== Decorin (Dcn), Rattus norvegicus ==

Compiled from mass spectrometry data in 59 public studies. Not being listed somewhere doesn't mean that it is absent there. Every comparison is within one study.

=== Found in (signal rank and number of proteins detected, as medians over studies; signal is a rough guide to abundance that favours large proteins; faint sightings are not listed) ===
- tendon — #4 of 220 (1 study)
- biotube graft — #55 of 1600 (1 study)
- cochlea — #64 of 2000 (1 study)
- periodontal ligament — #20 of 190 (1 study)
- skin — #44 of 780 (1 study)
- submandibular gland — #140 of 4700 (1 study)
- skeletal muscle — #130 of 2600 (2 studies, 97 to 160)
- prostate — #180 of 3900 (1 study)
- colon — #130 of 1800 (1 study)
- trigeminal ganglion — #210 of 4800 (1 study)
- muscle — #130 of 1400 (1 study)
- right ventricle — #300 of 3200 (2 studies, 210 to 390)
- gastrocnemius muscle — #120 of 400 (1 study)
- tibialis anterior muscle — #150 of 640 (1 study)
- heart left ventricle — #380 of 3300 (5 studies, 220 to 600)
- neurointermediate lobe of pituitary — #610 of 7400 (2 studies, 540 to 670)
- left ventricle — #540 of 5400 (1 study)
- right atrium — #570 of 5700 (1 study)
- heart — #360 of 2100 (13 studies, middle half 260 to 420)
- left atrium — #640 of 5600 (1 study)
- testis — #490 of 3000 (4 studies, 160 to 980)
- plantaris muscle — #300 of 1100 (1 study)
- heart ventricle — #460 of 2100 (1 study)
- lung — #710 of 5100 (3 studies, 660 to 730)
- ovary — #510 of 2400 (1 study)
- thymus — #960 of 3800 (1 study)
- cardiomyocyte-neuron co-culture — #920 of 2500 (1 study)
- kidney — #1000 of 2900 (5 studies, 840 to 1900)
- ependymal cells — #650 of 1100 (1 study)
- glomerulus — #1600 of 6200 (1 study)
- spinal cord — #1800 of 6200 (3 studies, 1600 to 4900)
- spleen — #1700 of 2600 (1 study)
- liver — #2300 of 3500 (5 studies, 1300 to 4200)
- cardiomyocytes — #2600 of 4000 (1 study)
- kidney tubules — #3700 of 5900 (1 study)
- heart primordium — #5000 of 7200 (1 study)
- hippocampus — #5800 of 8500 (2 studies, 5400 to 6100)

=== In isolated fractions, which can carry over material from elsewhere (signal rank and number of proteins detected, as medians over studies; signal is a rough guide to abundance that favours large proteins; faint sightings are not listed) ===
- NCI-H358 cells in decellularized lung scaffold, extracellular matrix extract (Homo sapiens with Rattus norvegicus) — #20 of 3000 (1 study)
- neonatal ventricular myocytes, culture medium — #51 of 620 (1 study)
- right ventricle, mitochondria — #110 of 2500 (1 study)
- heart, mitochondria — #200 of 790 (1 study)

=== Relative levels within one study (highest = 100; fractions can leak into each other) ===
- right ventricle 100, left ventricle 68, right atrium 52, left atrium 46
- skeletal muscle 100, heart 49, testis 30, lung 6, down to liver 1
- skeletal muscle 100, lung 16, testis 10, kidney 5

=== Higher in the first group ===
- myocardial infarction vs sham operation, 15 days after operation — heart tissue of rats — 1.7-fold (n=3)
- 15 days vs day of myocardial infarction, untreated — heart tissue of rats — 2.4-fold (n=3)
- 3D spheroid culture vs 2D monolayer culture — primary cells from DMBA-induced mammary tumours of female Wistar rats, expanded in culture — 2.2-fold (n=5)

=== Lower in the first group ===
- TNBS-induced ulcerative colitis vs untreated control — colon tissue of rats — 2.3-fold (n=3)

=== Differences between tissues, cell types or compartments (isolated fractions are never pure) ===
- tubules vs glomeruli, after ex vivo perifusion — Rattus norvegicus — 7.4-fold lower (n=3)
- left atrium vs left ventricle — heart tissue of rats — 1.5-fold lower (n=3)
- lung vs kidney — Rattus norvegicus — 3.2-fold higher (n=4)
- skeletal muscle vs liver, both fresh frozen — Rattus norvegicus — 71-fold higher (n=4)
- right atrium vs right ventricle — heart tissue of rats — 1.9-fold lower (n=3)
- skeletal muscle vs heart — Rattus norvegicus — 2.4-fold higher (n=8, technical repeats)
- leg muscle vs kidney — Rattus norvegicus — 23-fold higher (n=4)
- testis vs kidney — Rattus norvegicus — 2.2-fold higher (n=4)